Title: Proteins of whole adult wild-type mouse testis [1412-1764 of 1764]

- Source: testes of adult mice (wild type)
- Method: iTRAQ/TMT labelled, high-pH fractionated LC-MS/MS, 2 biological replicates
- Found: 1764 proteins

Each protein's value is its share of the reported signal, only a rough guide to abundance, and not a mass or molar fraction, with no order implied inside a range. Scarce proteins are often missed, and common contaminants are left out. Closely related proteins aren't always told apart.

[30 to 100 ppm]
- Aamdc Mth938 domain-containing protein
- Abcb7 Iron-sulfur clusters transporter ABCB7, mitochondrial
- Ahnak2 AHNAK nucleoprotein 2
- Amacr Alpha-methylacyl-CoA racemase
- Arfgef2 Brefeldin A-inhibited guanine nucleotide-exchange protein 2
- Armc8 Armadillo repeat-containing protein 8
- Bnip1 Vesicle transport protein SEC20
- Cds2 Phosphatidate cytidylyltransferase 2
- Cenpv Centromere protein V
- Cfap263 Cilia- and flagella-associated protein 263
- Clns1a Methylosome subunit pICln
- Cnn3 Calponin-3
- Coasy Bifunctional coenzyme A synthase
- Crocc2 Ciliary rootlet coiled-coil protein 2
- Cul5 Cullin-5
- Eif2b4 Translation initiation factor eIF2B subunit delta
- Ergic3 Endoplasmic reticulum-Golgi intermediate compartment protein 3
- Fam98b Protein FAM98B
- Fkbp9 Peptidyl-prolyl cis-trans isomerase FKBP9
- Flot2 Flotillin-2
- Fuca1 Tissue alpha-L-fucosidase
- Galnt3 Polypeptide N-acetylgalactosaminyltransferase 3
- Glb1l3 Beta-galactosidase-1-like protein 3
- Gm5478 Predicted pseudogene 5478
- Gnaq Guanine nucleotide-binding protein G(q) subunit alpha
- Gpd1l Glycerol-3-phosphate dehydrogenase 1-like protein
- Gprc5b G-protein coupled receptor family C group 5 member B
- H1f10 H1 histone family, member X
- H2-K1 H-2 class I histocompatibility antigen, K-B alpha chain
- Hddc2 5'-deoxynucleotidase HDDC2
- Hdhd2 Haloacid dehalogenase-like hydrolase domain-containing protein 2
- Heatr1 HEAT repeat-containing protein 1
- Hp Haptoglobin
- Ints1 Integrator complex subunit 1
- Lamtor5 Ragulator complex protein LAMTOR5
- Lmf2 Lipase maturation factor 2
- Mfn1 Mitofusin-1
- Mme Neprilysin
- Mroh1 Maestro heat-like repeat-containing protein family member 1
- Mrpl37 Large ribosomal subunit protein mL37
- Mrps27 Small ribosomal subunit protein mS27
- Myl6 Myosin light polypeptide 6 alkali smooth muscle and non-muscle protein
- Napg Gamma-soluble NSF attachment protein
- Nup107 Nuclear pore complex protein Nup107
- Otub2 Ubiquitin thioesterase OTUB2
- Plxnb2 Plexin-B2
- Ppox Protoporphyrinogen oxidase
- Ppp3ca Protein phosphatase 3 catalytic subunit alpha
- Prpf31 U4/U6 small nuclear ribonucleoprotein Prp31
- Prps1l1 Ribose-phosphate diphosphokinase
- Prpsap1 Phosphoribosyl pyrophosphate synthase-associated protein 1
- Prss37 Probable inactive serine protease 37
- Ptdss2 Phosphatidylserine synthase 2
- Rab5a Ras-related protein Rab-5A
- Rabep2 Rab GTPase-binding effector protein 2
- Rbm22 Pre-mRNA-splicing factor RBM22
- Rhot1 Mitochondrial Rho GTPase 1
- Rragc Ras-related GTP-binding protein C
- Sf3b5 Splicing factor 3B subunit 5
- Sf3b6 Splicing factor 3B subunit 6
- Smpd4 Sphingomyelin phosphodiesterase 4
- Strada STE20-related kinase adapter protein alpha
- Sugt1 Protein SGT1 homolog
- Supt6h Transcription elongation factor SPT6
- Timm23 Mitochondrial import inner membrane translocase subunit Tim23
- Tmem41b Transmembrane protein 41B
- Tmx2 Thioredoxin-related transmembrane protein 2
- Tpmt Thiopurine S-methyltransferase
- Ufm1 Ubiquitin-fold modifier 1
- Vbp1 Prefoldin subunit 3
- Vma22 Vacuolar ATPase assembly protein VMA22
- Vps26b Vacuolar protein sorting-associated protein 26B
- Zmynd12 Zinc finger, MYND domain-containing 12
- Znrd2 Protein ZNRD2

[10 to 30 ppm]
- Aars2 Alanine--tRNA ligase, mitochondrial
- Actn3 Alpha-actinin-3
- Acyp2 Acylphosphatase-2
- Adgb Androglobin
- Adi1 Acireductone dioxygenase
- Adprs ADP-ribosylhydrolase ARH3
- Adrm1 Proteasomal ubiquitin receptor ADRM1
- Agk Acylglycerol kinase, mitochondrial
- Agpat1 1-acyl-sn-glycerol-3-phosphate acyltransferase alpha
- Aip AH receptor-interacting protein
- Akr1b10 Aldo-keto reductase family 1, member B10 (aldose reductase)
- Aqp7 Aquaporin-7
- Arfgef1 Brefeldin A-inhibited guanine nucleotide-exchange protein 1
- Arhgdib Rho GDP-dissociation inhibitor 2
- Arl1 ADP-ribosylation factor-like protein 1
- Arrdc5 Arrestin domain-containing protein 5
- Ascc3 Activating signal cointegrator 1 complex subunit 3
- Atp6v1e2 V-type proton ATPase subunit E 2
- Atp7a Copper-transporting ATPase 1
- Babam2 BRISC and BRCA1-A complex member 2
- Bcl2l13 Bcl-2-like protein 13
- Camk2g Calcium/calmodulin-dependent protein kinase type II subunit gamma
- Capn11 Calpain-11
- Cars2 Probable cysteine--tRNA ligase, mitochondrial
- Cbr3 Carbonyl reductase [NADPH] 3
- Ccdc116 Coiled-coil domain-containing protein 116
- Ccdc6 Coiled-coil domain-containing protein 6
- Cdiptos CDIP transferase, opposite strand
- Cfap119 Cilia- and flagella-associated protein 119
- Cfap74 Cilia- and flagella-associated protein 74
- Chmp1a Charged multivesicular body protein 1a
- Chp1 Calcineurin B homologous protein 1
- Clec2m C-type lectin domain family 2, member m
- Clic4 Chloride intracellular channel protein 4
- Cmbl Carboxymethylenebutenolidase homolog
- Coa7 Cytochrome c oxidase assembly factor 7
- Coq6 Ubiquinone biosynthesis monooxygenase COQ6, mitochondrial
- Coq8a Atypical kinase COQ8A, mitochondrial
- Cpd Carboxypeptidase D
- Cpsf2 Cleavage and polyadenylation specificity factor subunit 2
- Crocc Rootletin
- Csnk1g2 Casein kinase I isoform gamma-2
- Cst8 Cystatin-8
- Cyb5r2 NADH-cytochrome b5 reductase 2
- Ddi1 Protein DDI1 homolog 1
- Ddrgk1 DDRGK domain-containing protein 1
- Ddx18 ATP-dependent RNA helicase DDX18
- Dera Deoxyribose-phosphate aldolase
- Dgke Diacylglycerol kinase epsilon
- Dhrs11 Dehydrogenase/reductase SDR family member 11
- Dhtkd1 2-oxoadipate dehydrogenase complex component E1
- Dhx29 ATP-dependent RNA helicase DHX29
- Dhx36 ATP-dependent DNA/RNA helicase DHX36
- Dnajb2 DnaJ homolog subfamily B member 2
- Dnajc15 DnaJ homolog subfamily C member 15
- Dynll2 Dynein light chain 2, cytoplasmic
- Efhd2 EF-hand domain-containing protein D2
- Entpd6 Ectonucleoside triphosphate diphosphohydrolase 6
- Ephx2 Bifunctional epoxide hydrolase 2
- Ergic2 Endoplasmic reticulum-Golgi intermediate compartment protein 2
- Fabp4 Fatty acid-binding protein, adipocyte
- Fads1 Acyl-CoA (8-3)-desaturase
- Fah Fumarylacetoacetase
- Fam98c Family with sequence similarity 98, member C
- Far1 Fatty acyl-CoA reductase 1
- Fer Tyrosine-protein kinase Fer
- Flad1 FAD synthase
- Flnc Filamin-C
- Fn3krp Ketosamine-3-kinase
- Foxred1 FAD-dependent oxidoreductase domain-containing protein 1
- Galc Galactocerebrosidase
- Galnt7 N-acetylgalactosaminyltransferase 7
- Garin2 Golgi-associated RAB2 interactor protein 2
- Gba1 Lysosomal acid glucosylceramidase
- Gdpd4 Glycerophosphodiester phosphodiesterase domain-containing protein 4
- Glipr2 Golgi-associated plant pathogenesis-related protein 1
- Glrx3 Glutaredoxin-3
- Gm8251 Predicted gene 8251
- Gna13 Guanine nucleotide-binding protein subunit alpha-13
- Gnai3 Guanine nucleotide-binding protein G(i) subunit alpha-3
- Gramd1b Protein Aster-B
- Gss Glutathione synthetase
- Gstm4 Glutathione S-transferase Mu 4
- H2bc21 Histone H2B type 2-E
- Hint3 Adenosine 5'-monophosphoramidase HINT3
- Hnrnph2 Heterogeneous nuclear ribonucleoprotein H2
- Iba57 Iron-sulfur cluster assembly factor IBA57, mitochondrial
- IntS13 Integrator complex subunit 13
- Ipo7 Importin-7
- Lama5 Laminin subunit alpha-5
- Lamtor1 Ragulator complex protein LAMTOR1
- Lcmt1 Leucine carboxyl methyltransferase 1
- Ldah Lipid droplet-associated hydrolase
- Lemd2 LEM domain-containing protein 2
- Letm2 LETM1 domain-containing protein LETM2, mitochondrial
- Letmd1 LETM1 domain-containing protein 1
- Lmf1 Lipase maturation factor 1
- Lnpep Leucyl-cystinyl aminopeptidase
- Lrrc28 Leucine-rich repeat-containing protein 28
- Ltf Lactotransferrin
- Lyrm4 LYR motif-containing protein 4
- Mad1l1 Mitotic spindle assembly checkpoint protein MAD1
- Map1lc3a Microtubule-associated protein 1 light chain 3 alpha
- Mboat2 Membrane-bound glycerophospholipid O-acyltransferase 2
- Mboat7 Membrane-bound acylglycerophosphatidylinositol O-acyltransferase MBOAT7
- Mcam Cell surface glycoprotein MUC18
- Mfap1b Microfibrillar-associated protein 1B
- Mipep Mitochondrial intermediate peptidase
- Mri1 Methylthioribose-1-phosphate isomerase
- Mrpl1 Large ribosomal subunit protein uL1m
- Mrpl11 Large ribosomal subunit protein uL11m
- Mrpl22 Large ribosomal subunit protein uL22m
- Mrpl46 Large ribosomal subunit protein mL46
- Mrps22 Small ribosomal subunit protein mS22
- Mrps26 Small ribosomal subunit protein mS26
- Myl4 Myosin light chain 4
- Nceh1 Neutral cholesterol ester hydrolase 1
- Ncor2 Nuclear receptor corepressor 2
- Nit1 Deaminated glutathione amidase
- Nit2 Omega-amidase NIT2
- Nnt NAD(P) transhydrogenase, mitochondrial
- Nol9 Polynucleotide 5'-hydroxyl-kinase NOL9
- Nt5dc3 5'-nucleotidase domain-containing protein 3
- Nubpl Iron-sulfur cluster transfer protein NUBPL
- Nudt16l2 Nudix (nucleoside diphosphate-linked moiety X)-type motif 16-like 2
- Nup50 Nuclear pore complex protein Nup50
- Osbpl8 Oxysterol-binding protein-related protein 8
- Pdcd6 Programmed cell death protein 6
- Pdilt Protein disulfide-isomerase-like protein of the testis
- Pepd Xaa-Pro dipeptidase
- Pex11b Peroxisomal membrane protein 11B
- Pex6 Peroxisomal ATPase PEX6
- Pfkfb4 6-phosphofructo-2-kinase/fructose-2,6-bisphosphatase 4
- Pfn2 Profilin-2
- Pisd Phosphatidylserine decarboxylase proenzyme, mitochondrial
- Ppif Peptidyl-prolyl cis-trans isomerase F, mitochondrial
- Ppp1r12a Protein phosphatase 1 regulatory subunit 12A
- Pptc7 Protein phosphatase PTC7 homolog
- Prp4k Serine/threonine-protein kinase PRP4 homolog
- Prss52 Serine protease 52
- Ptcd3 Small ribosomal subunit protein mS39
- Ptges2 Prostaglandin E synthase 2
- Ptpn9 Tyrosine-protein phosphatase non-receptor type 9
- Qsox2 Sulfhydryl oxidase 2
- Rab28 Ras-related protein Rab-28
- Rab3gap1 Rab3 GTPase-activating protein catalytic subunit
- Rabggta Geranylgeranyl transferase type-2 subunit alpha
- Rap1gds1 Rap1 GTPase-GDP dissociation stimulator 1
- Rap2c Ras-related protein Rap-2c
- Rars2 Probable arginine--tRNA ligase, mitochondrial
- Rer1 Protein RER1
- Rint1 RAD50-interacting protein 1
- Rmdn3 Regulator of microtubule dynamics protein 3
- Rragb Ras-related GTP-binding protein B
- Rsph10b Radial spoke head 10 homolog B
- Scamp3 Secretory carrier-associated membrane protein 3
- Scarb2 Lysosome membrane protein 2
- Scyl2 SCY1-like protein 2
- Sec13 Protein SEC13 homolog
- Seh1l Nucleoporin SEH1
- Sfn 14-3-3 protein sigma
- Sh3gl2 Endophilin-A1
- Sin3a Paired amphipathic helix protein Sin3a
- Slc13a5 Na(+)/citrate cotransporter
- Slc25a17 Peroxisomal membrane protein PMP34
- Slc25a40 Mitochondrial glutathione transporter SLC25A40
- Smpd5 Sphingomyelin phosphodiesterase 5
- Spag6 Sperm-associated antigen 6
- Spata17 Spermatogenesis-associated protein 17
- Spata6 Spermatogenesis-associated protein 6
- Sppl2b Signal peptide peptidase-like 2B
- Spryd4 SPRY domain-containing protein 4
- Sptlc2 Serine palmitoyltransferase 2
- Src Proto-oncogene tyrosine-protein kinase Src
- Sri Sorcin
- Srm Spermidine synthase
- Srp14 Signal recognition particle 14 kDa protein
- Stkld1 Serine/threonine kinase-like domain-containing protein STKLD1
- Strn3 Striatin-3
- Stx18 Syntaxin-18
- Stxbp3 Syntaxin-binding protein 3
- Supv3l1 ATP-dependent RNA helicase SUPV3L1, mitochondrial
- Tagln3 Transgelin-3
- Tars2 Threonine--tRNA ligase, mitochondrial
- Tbata Protein TBATA
- Tbce Tubulin-specific chaperone E
- Tcte1 Dynein regulatory complex subunit 5
- Tex10 Testis-expressed protein 10
- Tex13a Testis-expressed protein 13A
- Tex54 Testis-expressed protein 54
- Tgoln2 Trans-Golgi network integral membrane protein 2
- Timm8a2 Putative mitochondrial import inner membrane translocase subunit Tim8 A-B
- Tiprl TIP41-like protein
- Tln2 Talin-2
- Tmem168 Transmembrane protein 168
- Tmem65 Transmembrane protein 65
- Tmem87a Transmembrane protein 87A
- Tmtc3 Protein O-mannosyl-transferase TMTC3
- Tollip Toll-interacting protein
- Tpm4 Tropomyosin alpha-4 chain
- Trappc5 Trafficking protein particle complex subunit 5
- Tsnaxip1 Translin-associated factor X-interacting protein 1
- Ttc29 Tetratricopeptide repeat protein 29
- Txndc17 Thioredoxin domain-containing protein 17
- Ubtd2 Ubiquitin domain-containing protein 2
- Urod Uroporphyrinogen decarboxylase
- Vamp7 Vesicle-associated membrane protein 7
- Vps16 Vacuolar protein sorting-associated protein 16 homolog
- Vps25 Vacuolar protein-sorting-associated protein 25
- Vtn Vitronectin
- Washc5 WASH complex subunit 5
- Wdr7 WD repeat-containing protein 7
- Yipf4 Protein YIPF4
- Ykt6 Synaptobrevin homolog YKT6
- Yme1l1 ATP-dependent zinc metalloprotease YME1L1

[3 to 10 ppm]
- 4931408C20Rik RIKEN cDNA 4931408C20 gene
- Abcc12 ATP-binding cassette sub-family C member 12
- Abcc3 ATP-binding cassette sub-family C member 3
- Ahctf1 Protein ELYS
- Anp32b Acidic leucine-rich nuclear phosphoprotein 32 family member B
- Ap2s1 AP-2 complex subunit sigma
- Ap3m1 AP-3 complex subunit mu-1
- Arid1a AT-rich interactive domain-containing protein 1A
- Bet1 BET1 homolog
- Cavin2 Caveolae-associated protein 2
- Dnal1 Dynein axonemal light chain 1
- Dtd1 D-aminoacyl-tRNA deacylase 1
- Ebna1bp2 Probable rRNA-processing protein EBP2
- Epb41l5 Band 4.1-like protein 5
- Fam185a Protein FAM185A
- Fuca2 Plasma alpha-L-fucosidase
- Gcc2 GRIP and coiled-coil domain-containing protein 2
- Glrx Glutaredoxin-1
- Gnai1 Guanine nucleotide-binding protein G(i) subunit alpha-1
- Gosr1 Golgi SNAP receptor complex member 1
- Gtpbp2 GTP-binding protein 2
- Kpna1 Importin subunit alpha-5
- Lmbrd2 G-protein coupled receptor-associated protein LMBRD2
- Man1b1 Endoplasmic reticulum mannosyl-oligosaccharide 1,2-alpha-mannosidase
- Micu2 Calcium uptake protein 2, mitochondrial
- Mmaa Methylmalonic aciduria type A homolog, mitochondrial
- Morn2 MORN repeat-containing protein 2
- Mrpl24 Large ribosomal subunit protein uL24m
- Mrps23 Small ribosomal subunit protein mS23
- Mrps35 Small ribosomal subunit protein mS35
- Mrps7 Small ribosomal subunit protein uS7m
- Myl6b Myosin light chain 6B
- Ndc1 Nucleoporin NDC1
- Ngly1 Peptide-N(4)-(N-acetyl-beta-glucosaminyl)asparagine amidase
- Nif3l1 NIF3-like protein 1
- Paf1 RNA polymerase II-associated factor 1 homolog
- Paox Peroxisomal N(1)-acetyl-spermine/spermidine oxidase
- Pef1 Peflin
- Pi4k2b Phosphatidylinositol 4-kinase type 2-beta
- Pigo GPI ethanolamine phosphate transferase 3, catalytic subunit
- Prkdc DNA-dependent protein kinase catalytic subunit
- Rab43 Ras-related protein Rab-43
- Rdh13 Retinol dehydrogenase 13
- Rhot2 Mitochondrial Rho GTPase 2
- Rprd1a Regulation of nuclear pre-mRNA domain-containing protein 1A
- Sae1 SUMO-activating enzyme subunit 1
- Slc6a16 Solute carrier family 6, member 16
- Spatc1l Speriolin-like protein
- Synj2bp Synaptojanin-2-binding protein
- Tapt1 Transmembrane anterior posterior transformation protein 1
- Tbl1x F-box-like/WD repeat-containing protein TBL1X
- Thoc3 THO complex subunit 3
- Timm8b Mitochondrial import inner membrane translocase subunit Tim8 B
- Timmdc1 Complex I assembly factor TIMMDC1, mitochondrial
- Trappc9 Trafficking protein particle complex subunit 9
- Tsc22d2 TSC22 domain family protein 2
- Tubb3 Tubulin beta-3 chain
- Ubtd1 Ubiquitin domain-containing protein 1

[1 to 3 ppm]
- Myo7b Unconventional myosin-VIIb
- Prkacb cAMP-dependent protein kinase catalytic subunit beta
- Timm21 Mitochondrial import inner membrane translocase subunit Tim21

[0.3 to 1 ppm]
- Dnhd1 Dynein heavy chain domain-containing protein 1
- Gale UDP-glucose 4-epimerase
- Tbc1d21 TBC1 domain family member 21